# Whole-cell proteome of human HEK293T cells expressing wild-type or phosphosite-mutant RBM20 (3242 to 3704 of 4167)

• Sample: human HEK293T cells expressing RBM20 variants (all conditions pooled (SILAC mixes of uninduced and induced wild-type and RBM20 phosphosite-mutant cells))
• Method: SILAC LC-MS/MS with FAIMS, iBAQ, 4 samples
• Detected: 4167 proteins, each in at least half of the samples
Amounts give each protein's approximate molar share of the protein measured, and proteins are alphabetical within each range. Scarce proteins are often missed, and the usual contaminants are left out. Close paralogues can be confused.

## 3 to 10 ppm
AARSD1 (Alanyl-tRNA editing protein Aarsd1); ABHD16A (Phosphatidylserine lipase ABHD16A); ABRAXAS2 (BRISC complex subunit Abraxas 2); ACSL1 (Long-chain-fatty-acid--CoA ligase 1); ACSL4 (Long-chain-fatty-acid--CoA ligase 4); ACTR5 (Actin-related protein 5); ADNP (Activity-dependent neuroprotector homeobox protein); AHNAK (Neuroblast differentiation-associated protein AHNAK); AKAP8 (A-kinase anchor protein 8); ALG11 (GDP-Man:Man(3)GlcNAc(2)-PP-Dol alpha-1,2-mannosyltransferase); ALG13 (UDP-N-acetylglucosamine transferase subunit ALG13); ANAPC5 (Anaphase-promoting complex subunit 5); APOBEC3C (DNA dC->dU-editing enzyme APOBEC-3C); APOOL (MICOS complex subunit MIC27); ARFIP2 (Arfaptin-2); ARG2 (Arginase-2, mitochondrial); ARIH2 (E3 ubiquitin-protein ligase ARIH2); ARL6IP4 (ADP-ribosylation factor-like protein 6-interacting protein 4); ATP6V0A2 (V-type proton ATPase 116 kDa subunit a 2); BICD2 (Protein bicaudal D homolog 2).
BRD3 (Bromodomain-containing protein 3); BRD7 (Bromodomain-containing protein 7); CAST (Calpastatin); CCDC117 (Coiled-coil domain-containing protein 117); CCDC137 (Coiled-coil domain-containing protein 137); CDC27 (Cell division cycle protein 27 homolog); CEP170 (Centrosomal protein of 170 kDa); CEP43 (Centrosomal protein 43); CHD1L (Chromodomain-helicase-DNA-binding protein 1-like); CLIP1 (CAP-Gly domain-containing linker protein 1); CPNE8 (Copine-8); CPTP (Ceramide-1-phosphate transfer protein); CSRP1 (Cysteine and glycine-rich protein 1); CTSZ (Cathepsin Z); DBR1 (Lariat debranching enzyme); DCTN3 (Dynactin subunit 3); DHRS3 (Short-chain dehydrogenase/reductase 3); DHRS7 (Dehydrogenase/reductase SDR family member 7); DIDO1 (Death-inducer obliterator 1); DNAJC1 (DnaJ homolog subfamily C member 1).
DNM1 (Dynamin-1); DOCK7 (Dedicator of cytokinesis protein 7); DUS1L (tRNA-dihydrouridine(16/17) synthase [NAD(P)(+)]-like); DUSP11 (RNA/RNP complex-1-interacting phosphatase); E2F3 (Transcription factor E2F3); EARS2 (Nondiscriminating glutamyl-tRNA synthetase EARS2, mitochondrial); ELOA (Elongin-A); ELP2 (Elongator complex protein 2); EML2 (Echinoderm microtubule-associated protein-like 2); EPHA2 (Ephrin type-A receptor 2); ERAP2 (Endoplasmic reticulum aminopeptidase 2); ERCC6L (DNA excision repair protein ERCC-6-like); ETHE1 (Persulfide dioxygenase ETHE1, mitochondrial); FADS2 (Acyl-CoA 6-desaturase); FAM169A (Soluble lamin-associated protein of 75 kDa); FAM83D (Protein FAM83D); FAM91A1 (Protein FAM91A1); FOXK1 (Forkhead box protein K1); FSD1 (Fibronectin type III and SPRY domain-containing protein 1); FTH1 (Ferritin heavy chain).
FUCA1 (Tissue alpha-L-fucosidase); GALE (UDP-glucose 4-epimerase); GCFC2 (Intron Large complex component GCFC2); GEMIN4 (Gem-associated protein 4); GFM2 (Ribosome-releasing factor 2, mitochondrial); GINS1 (DNA replication complex GINS protein PSF1); GNAQ (Guanine nucleotide-binding protein G(q) subunit alpha); GOPC (Golgi-associated PDZ and coiled-coil motif-containing protein); GPX4 (Phospholipid hydroperoxide glutathione peroxidase GPX4); GRAMD1A (Protein Aster-A); GTF3C1 (General transcription factor 3C polypeptide 1); HAUS3 (HAUS augmin-like complex subunit 3); HMGA2 (High mobility group protein HMGI-C); HOXA13/HOXC13 (Homeobox protein Hox-A13); IL6ST (Interleukin-6 receptor subunit beta); INF2 (Inverted formin-2); INTS11 (Integrator complex subunit 11); ITPK1 (Inositol-tetrakisphosphate 1-kinase); KATNB1 (Katanin p80 WD40 repeat-containing subunit B1); KCTD9 (BTB/POZ domain-containing protein KCTD9).
KIFC1 (Kinesin-like protein KIFC1); KLC4 (Kinesin light chain 4); LMF2 (Lipase maturation factor 2); LPGAT1 (Acyl-CoA:lysophosphatidylglycerol acyltransferase 1); LRBA (Lipopolysaccharide-responsive and beige-like anchor protein); LTN1 (E3 ubiquitin-protein ligase listerin); LYSMD1 (LysM and putative peptidoglycan-binding domain-containing protein 1); MAP3K20 (Mitogen-activated protein kinase kinase kinase 20); MAPT (Microtubule-associated protein tau); MARCHF5 (E3 ubiquitin-protein ligase MARCHF5); MAU2 (MAU2 chromatid cohesion factor homolog); MELK (Maternal embryonic leucine zipper kinase); METTL16 (RNA N(6)-adenosine-methyltransferase METTL16); MGRN1 (E3 ubiquitin-protein ligase MGRN1); MICU1 (Calcium uptake protein 1, mitochondrial); MID1 (E3 ubiquitin-protein ligase Midline-1); MKLN1 (Muskelin); MPG (DNA-3-methyladenine glycosylase); MPRIP (Myosin phosphatase Rho-interacting protein); MRPL22 (Large ribosomal subunit protein uL22m).
MRPS5 (Small ribosomal subunit protein uS5m); MT-ND5 (NADH-ubiquinone oxidoreductase chain 5); MTOR (Serine/threonine-protein kinase mTOR); NANP (N-acylneuraminate-9-phosphatase); NARS2 (Asparaginyl-tRNA synthetase); NBN (Nibrin); NCAM1 (Neural cell adhesion molecule 1); NDRG2 (Protein NDRG2); NFIB (Nuclear factor 1); NIBAN2 (Protein Niban 2); NISCH (Nischarin); NMD3 (60S ribosomal export protein NMD3); NSUN5 (28S rRNA (cytosine-C(5))-methyltransferase); OCRL (Inositol polyphosphate 5-phosphatase OCRL); OIP5 (Protein Mis18-beta); PCYT1A/PCYT1B (Choline-phosphate cytidylyltransferase A); PGS1 (CDP-diacylglycerol--glycerol-3-phosphate 3-phosphatidyltransferase, mitochondrial); PHC2 (Polyhomeotic-like protein 2); PI4KB (Phosphatidylinositol 4-kinase beta); PIP5K1A (Phosphatidylinositol 4-phosphate 5-kinase type-1 alpha).
PLEC (Plectin); POLR1G (DNA-directed RNA polymerase I subunit RPA34); PPP4R1 (Serine/threonine-protein phosphatase 4 regulatory subunit 1); PRMT7 (Protein arginine N-methyltransferase 7); PRRC2B (Protein PRRC2B); PTGR1 (Prostaglandin reductase 1); PTGR3 (Prostaglandin reductase 3); PTPN23 (Tyrosine-protein phosphatase non-receptor type 23); PTPRK (Receptor-type tyrosine-protein phosphatase kappa); RAB23 (Ras-related protein Rab-23); RAB24 (Ras-related protein Rab-24); RAI14 (Ankycorbin); RDH13 (Retinol dehydrogenase 13); RELCH (RAB11-binding protein RELCH); RNF20 (E3 ubiquitin-protein ligase BRE1A); RPAP1 (RNA polymerase II-associated protein 1); RPRD2 (Regulation of nuclear pre-mRNA domain-containing protein 2); RPUSD2 (Pseudouridylate synthase RPUSD2); SAR1B (Small COPII coat GTPase SAR1B); SCAF1 (Splicing factor, arginine/serine-rich 19).
SETDB1 (Histone-lysine N-methyltransferase SETDB1); SLU7 (Pre-mRNA-splicing factor SLU7); SMAD5 (Mothers against decapentaplegic homolog 5); SNX17 (Sorting nexin-17); SPTLC2 (Serine palmitoyltransferase 2); SRGAP2/SRGAP2B/SRGAP2C (SLIT-ROBO Rho GTPase-activating protein 2); SYF2 (Pre-mRNA-splicing factor SYF2); TAF7 (Transcription initiation factor TFIID subunit 7); TBC1D4 (TBC1 domain family member 4); TBCC (Tubulin-specific chaperone C); TCEAL4 (Transcription elongation factor A protein-like 4); TERF2 (Telomeric repeat-binding factor 2); TM9SF4 (Transmembrane 9 superfamily member 4); TMEM30A/TMEM30B (Cell cycle control protein 50A); TP53BP2 (Apoptosis-stimulating of p53 protein 2); TPM1 (Tropomyosin 1); TRAF6 (TNF receptor-associated factor 6); TRIM24 (Transcription intermediary factor 1-alpha); TRIM33 (E3 ubiquitin-protein ligase TRIM33); TRIP4 (Activating signal cointegrator 1).
TYW3 (tRNA wybutosine-synthesizing protein 3 homolog); UBE4A (Ubiquitin conjugation factor E4 A); UBE4B (Ubiquitin conjugation factor E4 B); USP24 (Ubiquitin carboxyl-terminal hydrolase 24); UTP25 (U3 small nucleolar RNA-associated protein 25 homolog); VASP (Vasodilator-stimulated phosphoprotein); VIPAS39 (Spermatogenesis-defective protein 39 homolog); VMA22 (Vacuolar ATPase assembly protein VMA22); VRK3 (Serine/threonine-protein kinase VRK3); WAPL (Wings apart-like protein homolog); WIPI2 (WD repeat domain phosphoinositide-interacting protein 2); YIF1A (Protein YIF1A); YTHDC1 (YTH domain-containing protein 1); ZBTB7A (Zinc finger and BTB domain-containing protein 7A); ZMYND8 (MYND-type zinc finger-containing chromatin reader ZMYND8); ZNF638 (Zinc finger protein 638); ZNG1A/ZNG1E/ZNG1C/… (Zinc-regulated GTPase metalloprotein activator 1A).

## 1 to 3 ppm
ABCC1 (Multidrug resistance-associated protein 1); ABCC4 (ATP-binding cassette sub-family C member 4); ABHD11 (sn-1-specific diacylglycerol lipase ABHD11); ABLIM1 (Actin-binding LIM protein 1); ABT1 (Activator of basal transcription 1); ACAD11 (Acyl-CoA dehydrogenase family member 11); ACP6 (Lysophosphatidic acid phosphatase type 6); ACSF2 (Medium-chain acyl-CoA ligase ACSF2, mitochondrial); ACSF3 (Malonate--CoA ligase ACSF3, mitochondrial); ADAM17 (Disintegrin and metalloproteinase domain-containing protein 17); ADAT3 (Probable inactive tRNA-specific adenosine deaminase-like protein 3); AKAP10 (A-kinase anchor protein 10, mitochondrial); ALDH4A1 (Delta-1-pyrroline-5-carboxylate dehydrogenase, mitochondrial); ALG12 (Dol-P-Man:Man(7)GlcNAc(2)-PP-Dol alpha-1,6-mannosyltransferase); ALKBH5 (RNA demethylase ALKBH5); AMDHD2 (N-acetylglucosamine-6-phosphate deacetylase); AMPD2 (AMP deaminase 2); ANKRD17 (Ankyrin repeat domain-containing protein 17); ANKRD52 (Serine/threonine-protein phosphatase 6 regulatory ankyrin repeat subunit C); ANLN (Anillin); APOL2 (Apolipoprotein L2).
ARFGAP3 (ADP-ribosylation factor GTPase-activating protein 3); ARHGAP35 (Rho GTPase-activating protein 35); ARID3B (AT-rich interactive domain-containing protein 3B); ARMC9 (LisH domain-containing protein ARMC9); ARRB1 (Beta-arrestin-1); ARSB (Arylsulfatase B); ASCC2 (Activating signal cointegrator 1 complex subunit 2); ASCC3 (Activating signal cointegrator 1 complex subunit 3); ASL (Argininosuccinate lyase); ATAD2 (ATPase family AAA domain-containing protein 2); ATP13A1 (Endoplasmic reticulum transmembrane helix translocase); B4GAT1 (Beta-1,4-glucuronyltransferase 1); BAZ1A (Bromodomain adjacent to zinc finger domain protein 1A); BEND3 (BEN domain-containing protein 3); BIRC6 (Dual E2 ubiquitin-conjugating enzyme/E3 ubiquitin-protein ligase BIRC6); BRAT1 (Integrator complex assembly factor BRAT1); C1orf50 (Uncharacterized protein C1orf50); CACTIN (Splicing factor Cactin); CALCOCO2 (Calcium-binding and coiled-coil domain-containing protein 2); CBLL1 (E3 ubiquitin-protein ligase Hakai); CCDC85C (Coiled-coil domain-containing protein 85C).
CCDC86 (Coiled-coil domain-containing protein 86); CDC42BPA (Serine/threonine-protein kinase MRCK alpha); CDKAL1 (Threonylcarbamoyladenosine tRNA methylthiotransferase); CEP55 (Centrosomal protein of 55 kDa); CERS2 (Ceramide synthase 2); CHD8 (Chromodomain-helicase-DNA-binding protein 8); CHMP3 (Charged multivesicular body protein 3); CLCN3 (H(+)/Cl(-) exchange transporter 3); CNNM4 (Metal transporter CNNM4); CNOT11 (CCR4-NOT transcription complex subunit 11); CNOT2 (CCR4-NOT transcription complex subunit 2); COL6A1 (Collagen alpha-1(VI) chain); COQ8B (Atypical kinase COQ8B, mitochondrial); CPT1A (Carnitine O-palmitoyltransferase 1, liver isoform); CTU2 (Cytoplasmic tRNA 2-thiolation protein 2); DCAF1 (DDB1- and CUL4-associated factor 1); DDX41 (Probable ATP-dependent RNA helicase DDX41); DDX49 (Probable ATP-dependent RNA helicase DDX49); DDX59 (Probable ATP-dependent RNA helicase DDX59); DGCR8 (Microprocessor complex subunit DGCR8); DHX40 (Probable ATP-dependent RNA helicase DHX40).
DICER1 (Endoribonuclease Dicer); DIP2B (Disco-interacting protein 2 homolog B); DNM3 (Dynamin-3); DNMT3A (DNA (cytosine-5)-methyltransferase 3A); DPYSL4 (Dihydropyrimidinase-related protein 4); DTNA/DTNB (Dystrobrevin alpha); EHMT1 (Histone-lysine N-methyltransferase EHMT1); EHMT2 (Histone-lysine N-methyltransferase EHMT2); EIF4ENIF1 (Eukaryotic translation initiation factor 4E transporter); EIPR1 (EARP and GARP complex-interacting protein 1); ERAP1 (Endoplasmic reticulum aminopeptidase 1); ERC1 (ELKS/Rab6-interacting/CAST family member 1); ERCC3 (General transcription and DNA repair factor IIH helicase/translocase subunit XPB); ESPL1 (Separin); ETNK1 (Ethanolamine kinase 1); EZH2 (Histone-lysine N-methyltransferase EZH2); FANCD2 (Fanconi anemia group D2 protein); FASTKD5 (FAST kinase domain-containing protein 5, mitochondrial); FBXO38 (F-box only protein 38); FHL2 (Four and a half LIM domains protein 2); FMN2 (Formin-2).
FNBP4 (Formin-binding protein 4); FOXK2 (Forkhead box protein K2); FYTTD1 (UAP56-interacting factor); GALNT3 (Polypeptide N-acetylgalactosaminyltransferase 3); GARRE1 (Granule associated Rac and RHOG effector protein 1); GMPR2 (GMP reductase 2); GOLGA3 (Golgin subfamily A member 3); GPATCH1 (G patch domain-containing protein 1); GPSM1 (G-protein-signaling modulator 1); GRK6 (G protein-coupled receptor kinase 6); GSE1 (Genetic suppressor element 1); GSK3B (Glycogen synthase kinase-3 beta); GSTT2B/GSTT2 (Glutathione S-transferase theta-2B); GTF2H3 (General transcription factor IIH subunit 3); GTF3C2 (General transcription factor 3C polypeptide 2); GTF3C3 (General transcription factor 3C polypeptide 3); GTPBP2 (GTP-binding protein 2); GTSE1 (G2 and S phase-expressed protein 1); HACL1 (2-hydroxyacyl-CoA lyase 1); HAUS1 (HAUS augmin-like complex subunit 1); HAUS6 (HAUS augmin-like complex subunit 6).
HDAC3 (Histone deacetylase 3); HECTD1 (E3 ubiquitin-protein ligase HECTD1); HMMR (Hyaluronan mediated motility receptor); HOOK1 (Protein Hook homolog 1); HOXA5/HOXB7/HOXC5/… (Homeobox protein Hox-A5); IFT74 (Intraflagellar transport protein 74 homolog); IFT88 (Intraflagellar transport protein 88 homolog); INTS5 (Integrator complex subunit 5); IRAK1 (Interleukin-1 receptor-associated kinase 1); ITCH (E3 ubiquitin-protein ligase Itchy homolog); ITGA5 (Integrin alpha-5); ITPR3 (Inositol 1,4,5-trisphosphate-gated calcium channel ITPR3); KIF21A (Kinesin-like protein KIF21A); KIF3A (Kinesin-like protein KIF3A); KIF3B (Kinesin-like protein KIF3B); KIN (DNA/RNA-binding protein KIN17); KLC2 (Kinesin light chain 2); KLHL11 (Kelch-like protein 11); LAMC1 (Laminin subunit gamma-1); LANCL2 (LanC-like protein 2); LRRC41 (Leucine-rich repeat-containing protein 41).
LYN (Tyrosine-protein kinase Lyn); MACF1 (Microtubule-actin cross-linking factor 1, isoforms 1/2/3/4/5); MAEA (E3 ubiquitin-protein transferase MAEA); MAOA (Amine oxidase [flavin-containing] A); MAP7D3 (MAP7 domain-containing protein 3); MAPK13 (Mitogen-activated protein kinase 13); MAZ (Myc-associated zinc finger protein); MDN1 (Midasin); MECP2 (Methyl-CpG-binding protein 2); MED20 (Mediator of RNA polymerase II transcription subunit 20); MED9 (Mediator of RNA polymerase II transcription subunit 9); METTL13 (eEF1A lysine and N-terminal methyltransferase); MIPEP (Mitochondrial intermediate peptidase); MIS18A (Protein Mis18-alpha); MLH1 (DNA mismatch repair protein Mlh1); MRPL48 (Large ribosomal subunit protein mL48); MSH3 (DNA mismatch repair protein Msh3); MTF2 (Metal-response element-binding transcription factor 2); MTPAP (Poly(A) RNA polymerase, mitochondrial); MUL1 (Mitochondrial ubiquitin ligase activator of NFKB 1); MYO19 (Unconventional myosin-XIX).
NABP2 (SOSS complex subunit B1); NCBP3 (Nuclear cap-binding protein subunit 3); NCK2 (Cytoplasmic protein NCK2); NCKIPSD (NCK-interacting protein with SH3 domain); NCR3LG1 (Natural cytotoxicity triggering receptor 3 ligand 1); NEFL (Neurofilament light polypeptide); NEK9 (Serine/threonine-protein kinase Nek9); NEMP1 (Nuclear envelope integral membrane protein 1); NF2 (Merlin); NFKB1 (Nuclear factor NF-kappa-B p105 subunit); NFS1 (Cysteine desulfurase); NKAP/NKAPL (NF-kappa-B-activating protein); NME7 (Nucleoside diphosphate kinase homolog 7); NR2C2 (Nuclear receptor subfamily 2 group C member 2); NT5DC3 (5'-nucleotidase domain-containing protein 3); NUB1 (NEDD8 ultimate buster 1); NUMBL (Numb-like protein); OSBPL9 (Oxysterol-binding protein-related protein 9); OTUD6B (Deubiquitinase OTUD6B); OTULIN (Ubiquitin thioesterase otulin); OXA1L (Mitochondrial inner membrane protein OXA1L).
P3H3 (Prolyl 3-hydroxylase 3); PAN2 (PAN2-PAN3 deadenylation complex catalytic subunit PAN2); PC (Pyruvate carboxylase, mitochondrial); PCCA (Propionyl-CoA carboxylase alpha chain, mitochondrial); PDK3 ([Pyruvate dehydrogenase (acetyl-transferring)] kinase isozyme 3, mitochondrial); PDPR (Pyruvate dehydrogenase phosphatase regulatory subunit, mitochondrial); PEX5 (Peroxisomal targeting signal 1 receptor); PFKFB3 (6-phosphofructo-2-kinase/fructose-2,6-bisphosphatase 3); PHF10 (PHD finger protein 10); PHF14 (PHD finger protein 14); PHF8 (Histone lysine demethylase PHF8); PHKA1 (Phosphorylase b kinase regulatory subunit alpha, skeletal muscle isoform); PIGQ (Phosphatidylinositol N-acetylglucosaminyltransferase subunit Q); PIK3C2A (Phosphatidylinositol 4-phosphate 3-kinase C2 domain-containing subunit alpha); PLEKHF1 (Pleckstrin homology domain-containing family F member 1); PLP2 (Proteolipid protein 2); PNKP (Bifunctional polynucleotide phosphatase/kinase); POLG2 (DNA polymerase subunit gamma-2); POLR3B (DNA-directed RNA polymerase III subunit RPC2); POLR3D (DNA-directed RNA polymerase III subunit RPC4); POLRMT (DNA-directed RNA polymerase, mitochondrial).
POM121C/POM121/POMZP3 (Nuclear envelope pore membrane protein POM 121C); PPFIBP1 (Liprin-beta-1); PRKAA2 (5'-AMP-activated protein kinase catalytic subunit alpha-2); PRKACB (cAMP-dependent protein kinase catalytic subunit beta); PRKCD (Protein kinase C delta type); PRKD2 (Serine/threonine-protein kinase D2); PRR3 (Proline-rich protein 3); PRUNE1 (Exopolyphosphatase PRUNE1); PTBP2 (Polypyrimidine tract-binding protein 2); QDPR (Dihydropteridine reductase); RABEP1 (Rab GTPase-binding effector protein 1); RAD51C (DNA repair protein RAD51 homolog 3); RAPH1 (Ras-associated and pleckstrin homology domains-containing protein 1); RASAL2 (Ras GTPase-activating protein nGAP); RB1 (Retinoblastoma-associated protein); RBBP6 (E3 ubiquitin-protein ligase RBBP6); RBM33 (RNA-binding protein 33); RBM45 (RNA-binding protein 45); RCOR3 (REST corepressor 3); RDH10 (Retinol dehydrogenase 10); RIOK2 (Serine/threonine-protein kinase RIO2).
RIOX1 (Ribosomal oxygenase 1); RMND1 (Required for meiotic nuclear division protein 1 homolog); ROCK2 (Rho-associated protein kinase 2); RP2 (Protein XRP2); SCAF8 (SR-related and CTD-associated factor 8); SCYL1 (N-terminal kinase-like protein); SDAD1 (Protein SDA1 homolog); SECISBP2 (Selenocysteine insertion sequence-binding protein 2); SENP1 (Sentrin-specific protease 1); SEZ6L2 (Seizure 6-like protein 2); SH2D4A (SH2 domain-containing protein 4A); SLAIN1 (SLAIN motif-containing protein 1); SLC12A4 (Solute carrier family 12 member 4); SLC27A3 (Long-chain fatty acid transport protein 3); SLC9A1 (Sodium/hydrogen exchanger 1); SMARCA1 (SWI/SNF-related matrix-associated actin-dependent regulator of chromatin subfamily A member 1); SMPD4 (Sphingomyelin phosphodiesterase 4); SMYD3 (Histone-lysine N-methyltransferase SMYD3); SNTB2 (Beta-2-syntrophin); SPAG5 (Sperm-associated antigen 5); SRCAP (Helicase SRCAP).
SSX2IP (Afadin- and alpha-actinin-binding protein); STEAP3 (Metalloreductase STEAP3); STRN4 (Striatin-4); SUGP1 (SURP and G-patch domain-containing protein 1); SZRD1 (SUZ RNA-binding domain-containing); TACC1 (Transforming acidic coiled-coil-containing protein 1); TAF2 (Transcription initiation factor TFIID subunit 2); TBC1D22A (TBC1 domain family member 22A); TBC1D5 (TBC1 domain family member 5); TBC1D9B (TBC1 domain family member 9B); TKFC (Triokinase/FMN cyclase); TMEM106B (Transmembrane protein 106B); TMEM129 (E3 ubiquitin-protein ligase TM129); TMF1 (TATA element modulatory factor); TOPBP1 (DNA topoisomerase 2-binding protein 1); TRIM27 (Zinc finger protein RFP); TRIM56 (E3 ubiquitin-protein ligase TRIM56); TRIM9 (E3 ubiquitin-protein ligase TRIM9); TRMT5 (tRNA (guanine(37)-N(1))-methyltransferase); TRRAP (Transformation/transcription domain-associated protein); TSEN54 (tRNA-splicing endonuclease subunit Sen54).
TSG101 (Tumor susceptibility gene 101 protein); TSPYL1 (Testis-specific Y-encoded-like protein 1); TTC38 (Tetratricopeptide repeat protein 38); TTL (Tubulin--tyrosine ligase); UBE3A (Ubiquitin-protein ligase E3A); UBE3C (Ubiquitin-protein ligase E3C); UBR5 (E3 ubiquitin-protein ligase UBR5); UNK (RING finger protein unkempt homolog); USP19 (Ubiquitin carboxyl-terminal hydrolase 19); USP47 (Ubiquitin carboxyl-terminal hydrolase 47); USP8 (Ubiquitin carboxyl-terminal hydrolase 8); VCPIP1 (Deubiquitinating protein VCPIP1); VPS33A (Vacuolar protein sorting-associated protein 33A); VPS33B (Vacuolar protein sorting-associated protein 33B); VPS50 (Syndetin); WASF1 (Actin-binding protein WASF1); WASHC2C/WASHC2A (WASH complex subunit 2C); WASHC5 (WASH complex subunit 5); WDR13 (WD repeat-containing protein 13); WDR33 (pre-mRNA 3' end processing protein WDR33); WDR44 (WD repeat-containing protein 44).
WDR46 (WD repeat-containing protein 46); WDR48 (WD repeat-containing protein 48); XXYLT1 (Xyloside xylosyltransferase 1); YLPM1 (YLP motif-containing protein 1); YOD1 (Ubiquitin thioesterase OTU1); YTHDF1 (YTH domain-containing family protein 1); ZCRB1 (Zinc finger CCHC-type and RNA-binding motif-containing protein 1); ZFYVE16 (Zinc finger FYVE domain-containing protein 16); ZMYM3 (Zinc finger MYM-type protein 3); ZNF281 (Zinc finger protein 281); ZNF629 (Zinc finger protein 629); ZNF687 (Zinc finger protein 687); ZNHIT6 (Box C/D snoRNA protein 1).